**Metabolites of ancestral Escherichia coli LTEE strains in exponential growth, HILIC negative-mode LC-MS**

REL606 and REL607 are the two ancestral strains of the Long-Term Evolution Experiment. They differ in an arabinose-utilisation marker that is neutral in this medium. Here they were grown in the experiment's glucose-limited Davis minimal medium, collected by filtration two hours after transfer, and extracted with cold acidic acetonitrile:methanol:water. The extracts were measured against a targeted panel of standards by hydrophilic-interaction LC-MS in negative ion mode.

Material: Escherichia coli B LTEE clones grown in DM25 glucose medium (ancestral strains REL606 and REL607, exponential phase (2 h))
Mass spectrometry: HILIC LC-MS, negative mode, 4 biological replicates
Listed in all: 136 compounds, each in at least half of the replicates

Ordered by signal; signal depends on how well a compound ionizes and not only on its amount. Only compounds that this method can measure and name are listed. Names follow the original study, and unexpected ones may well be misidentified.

rank,name,seen in
1,Glutamic acid,4/4
2,Lactic acid,4/4
3,Succinic acid,4/4
4,2-Hydroxyglutaric acid,4/4
5,Malic acid,4/4
6,Malonic acid,4/4
7,Glucose,4/4
8,UDP-glucose,4/4
9,Carbamoyl phosphate,4/4
10,Aconitic acid,4/4
11,2-Hydroxy-3-methylbutyric acid,4/4
12,2-Hydroxybutyric acid,4/4
13,Sorbitol,4/4
14,Glutamine,4/4
15,Valine,4/4
16,ADP,4/4
17,Pyruvic acid,4/4
18,Leucic acid,4/4
19,UDP-N-acetylglucosamine,4/4
20,Fumaric acid,4/4
21,Acetyl-CoA,4/4
22,Hydroxyoctanoic acid,4/4
23,AMP,4/4
24,N-Acetylglutamic acid,4/4
25,Glucose 6-phosphate,4/4
26,Leucine,4/4
27,Alanine,4/4
28,4-Hydroxy-3-methylbenzoic acid,4/4
29,Phosphoenolpyruvic acid,4/4
30,N-Acetylaspartic acid,4/4
31,NAD+,4/4
32,Phenylalanine,4/4
33,Glutathione disulfide,4/4
34,Itaconic acid,4/4
35,Aspartic acid,4/4
36,N-Carbamoyl-aspartic acid,4/4
37,Isoleucine,4/4
38,ATP,4/4
39,Undecanoic acid,4/4
40,Adenine,4/4
41,Methylphenyllactic acid,4/4
42,UDP,4/4
43,Lysine,4/4
44,Threonic acid,4/4
45,2-Oxoglutaric acid,4/4
46,UMP,4/4
47,Glutathione,4/4
48,Glyceric acid,4/4
49,Fructose 6-phosphate,4/4
50,Aminoadipic acid,4/4
51,Glycerol 3-phosphate,4/4
52,Coenzyme A,4/4
53,3-Phenylbutyric acid,4/4
54,Mannose 6-phosphate,4/4
55,Ribulose 5-phosphate,4/4
56,Phenyllactic acid,4/4
57,Phenylpyruvic acid,4/4
58,"Fructose 1,6-bisphosphate",4/4
59,N-Acetylglutamine,4/4
60,Serine,4/4
61,Tartaric acid,4/4
62,Threonine,4/4
63,Hydroxyphenylpyruvic acid,4/4
64,"2,3-Dihydroxybenzoic acid",4/4
65,CMP,4/4
66,1-Methyladenosine,4/4
67,Asparagine,4/4
68,NADP+,4/4
69,CDP,4/4
70,Proline,4/4
71,GMP,4/4
72,Nicotinic acid,4/4
73,2-Hydroxypyridine,4/4
74,Succinyl-CoA,4/4
75,Citrulline,4/4
76,5'-Methylthioadenosine,4/4
77,Cytosine,4/4
78,6-Phosphogluconic acid,4/4
79,Tyrosine,4/4
80,N-Acetylalanine,4/4
81,UTP,4/4
82,Galacturonic acid,4/4
83,Xylulose 5-phosphate or Ribulose 5-phosphate,4/4
84,Glycerophosphocholine,4/4
85,Orotic acid,4/4
86,Cresol,4/4
87,Thiamine pyrophosphate,4/4
88,Uracil,4/4
89,Glycine,4/4
90,Pyridoxic acid,4/4
91,Dihydroxyacetone phosphate,4/4
92,Creatinine,4/4
93,Arginine,4/4
94,Xanthine,4/4
95,N-Acetylornithine,4/4
96,N-Acetylleucine,4/4
97,Phenylacetylglycine,4/4
98,Xylose,4/4
99,Thymine,4/4
100,Inositol,4/4
101,N-Acetylglycine,4/4
102,Pantothenic acid,4/4
103,N-Acetylphenylalanine,4/4
104,Methionine,4/4
105,Tryptophan,4/4
106,CTP,4/4
107,Deoxyribose phosphate,4/4
108,Glucuronic acid,4/4
109,Histidine,4/4
110,Butyryl-CoA,4/4
111,Uric acid,2/4
112,Pyridoxamine,4/4
113,Argininosuccinic acid,4/4
114,AICAR,4/4
115,3-Phosphoserine,4/4
116,GTP,4/4
117,Hydroxyphenyllactic acid,4/4
118,NADH,4/4
119,Uridine,4/4
120,Ornithine,4/4
121,NADPH,4/4
122,Guanine,4/4
123,FAD,4/4
124,Acetyllysine,4/4
125,Pipecolic acid,4/4
126,Pterin,4/4
127,Methionine sulfoxide,4/4
128,5-Methylcytosine,4/4
129,Pyridoxamine 5'-phosphate,4/4
130,Hypoxanthine,4/4
131,S-Adenosylhomocysteine,4/4
132,Malonyl-CoA,2/4
133,Propionyl-CoA,4/4
134,ADP-glucose,2/4
135,N-Acetylmethionine,3/4
136,N-Acetylarginine,2/4

Organic acids of central carbon metabolism rank near the top, including lactate, succinate, malate and 2-hydroxyglutarate, alongside glutamate and UDP-glucose. Signal depends strongly on how well each compound ionises, so the order across different compounds is only a rough guide to their relative amounts.